## Candida albicans ADK1 – Adenylate kinase

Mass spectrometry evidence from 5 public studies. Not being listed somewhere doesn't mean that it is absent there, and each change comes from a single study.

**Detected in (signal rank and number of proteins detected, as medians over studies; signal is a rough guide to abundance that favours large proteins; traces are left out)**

- cultured cells; rank 180 of 3600 (3 studies, 160 to 240)
- bone marrow-derived macrophages (Mus musculus with Candida albicans); rank 660 of 9300 (1 study)

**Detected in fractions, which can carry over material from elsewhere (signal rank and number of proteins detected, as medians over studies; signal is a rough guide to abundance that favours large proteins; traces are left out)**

- cultured cells, mitochondria; rank 75 of 2000 (1 study)